NPC2, Epididymal secretory protein E1, Gallus gallus [Q5ZJS7]

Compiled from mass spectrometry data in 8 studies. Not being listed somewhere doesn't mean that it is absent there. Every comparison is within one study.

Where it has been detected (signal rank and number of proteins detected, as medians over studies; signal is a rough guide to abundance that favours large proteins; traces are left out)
  brain	rank 1600 of 6300 (1 study)
  bursa of Fabricius (Gallus gallus with Reticuloendotheliosis virus)	rank 1700 of 5600 (1 study)
  liver	rank 1800 of 5300 (1 study)
  embryonic fibroblasts	rank 1400 of 2300 (1 study)
  midbrain	rank 2300 of 5800 (1 study)
  chondrogenic micromass culture	rank 4000 of 5900 (1 study)

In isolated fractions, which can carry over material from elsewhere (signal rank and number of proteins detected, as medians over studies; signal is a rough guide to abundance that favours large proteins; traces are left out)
  egg yolk, extracellular vesicles	rank 140 of 490 (1 study)

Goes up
  day 15 vs day 1 of chondrogenic culture, in chondrogenic micromass cultures from chicken embryonic limb bud chondroprogenitor cells: 4-fold (n=3)
  day 6 vs day 1 of chondrogenic culture, in chondrogenic micromass cultures from chicken embryonic limb bud chondroprogenitor cells: 2.9-fold (n=3)

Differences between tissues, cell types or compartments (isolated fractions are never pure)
  migrasomes (collagen) vs cell body, in Gallus gallus embryo cells: 2.4-fold higher (n=3)
  migrasomes (trypsin) vs cell body, in Gallus gallus embryo cells: 2.4-fold higher (n=2)